Homo sapiens CNR2 – Cannabinoid receptor 2

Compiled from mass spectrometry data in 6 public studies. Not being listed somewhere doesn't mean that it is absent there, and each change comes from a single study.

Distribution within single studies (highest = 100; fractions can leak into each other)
EBV B lymphoblastoid cells cell surface 100
TALL-104 cells 100, COG-LL-355h cells 78, MN-60 cells 77, CCRF-HSB-2 cells 62, down to MOLT-4 cells 4

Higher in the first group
extracellular vesicles secreted by human MOLM-14 acute myeloid leukemia cells; 100 nM crenolanib vs DMSO control: 2.4-fold (n=3)
extracellular vesicles secreted by human MOLM-14 acute myeloid leukemia cells; 10 nM crenolanib plus 50 nM HPI-1 vs DMSO control: 1.8-fold (n=3)
human OCI-Ly8 diffuse large B cell lymphoma cells; DOT1L inhibitor plus EZH2 inhibitor vs DMSO: 1.8-fold (n=4)

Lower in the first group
primary B cells isolated from human peripheral blood and cultured; EBV infection (2 days) vs uninfected: 1.4-fold (n=3)
primary B cells isolated from human peripheral blood and cultured; EBV infection (7 days) vs uninfected: 1.6-fold (n=3)
primary B cells isolated from human peripheral blood and cultured; EBV infection (14 days) vs uninfected: 2.2-fold (n=3)
primary B cells isolated from human peripheral blood and cultured; EBV infection (28 days) vs uninfected: 2.1-fold (n=3)

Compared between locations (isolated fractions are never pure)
Homo sapiens cell surface; RS4;11 B-ALL cells vs EBV B lymphoblastoid cells: quantified only in EBV B cells (n=3)

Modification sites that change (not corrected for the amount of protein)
S335 and/or S336 phosphorylation (P34972): human Jurkat T cells; activation for 6 h vs unstimulated: 1.9-fold higher (n=3)
S335 and/or S336 phosphorylation (P34972): human Jurkat T cells; activation for 18 h vs unstimulated: 4.1-fold lower (n=3)
S352 phosphorylation (P34972): human Jurkat T cells; activation for 6 h vs unstimulated: 1.8-fold lower (n=3)
S352 phosphorylation (P34972): human Jurkat T cells; activation for 18 h vs unstimulated: 1.7-fold lower (n=3)
S358 phosphorylation (P34972): human Jurkat T cells; activation for 18 h vs unstimulated: 2.1-fold lower (n=3)
T338 phosphorylation (P34972): human Jurkat T cells; activation for 6 h vs unstimulated: 1.9-fold higher (n=3)
T338 phosphorylation (P34972): human Jurkat T cells; activation for 18 h vs unstimulated: 4.1-fold lower (n=3)